**Equus caballus PSMA2 (Proteasome subunit alpha type)**

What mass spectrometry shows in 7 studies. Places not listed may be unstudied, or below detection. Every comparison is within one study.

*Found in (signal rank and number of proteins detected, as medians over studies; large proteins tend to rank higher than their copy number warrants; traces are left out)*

- myofibroblasts | #500 of 3200 (1 study)
- yolk sac fluid | #340 of 660 (1 study)
- endometrium | #630 of 2000 (1 study)
- right atrium | #970 of 3000 (1 study)
- articular cartilage | #990 of 3000 (1 study)
- left ventricle | #1100 of 2700 (1 study)
- deep digital flexor tendon | #1400 of 3900 (1 study)
- superficial digital flexor tendon | #1600 of 4600 (1 study)
- common digital extensor tendon | #1500 of 3800 (1 study)
- left atrium | #1500 of 2800 (2 studies, 1200 to 1700)